Oryza sativa Os07g0689300 Lon protease homolog, mitochondrial

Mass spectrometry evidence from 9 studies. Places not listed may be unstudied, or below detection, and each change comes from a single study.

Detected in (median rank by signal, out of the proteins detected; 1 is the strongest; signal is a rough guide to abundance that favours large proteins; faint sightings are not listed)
- leaf [no. 1200 of 6200 (5 studies, 330 to 2000)]
- seedling [no. 1200 of 4200 (1 study)]
- leaf (Oryza sativa with Magnaporthe oryzae) [no. 970 of 2300 (1 study)]
- shoot (Oryza sativa with Rhizoctonia solani) [no. 1500 of 4300 (1 study)]
- shoot [no. 1800 of 4300 (1 study)]
- cultured cells [no. 1300 of 1900 (1 study)]
- anther [no. 1300 of 2000 (1 study)]
- seed [no. 2500 of 6000 (1 study)]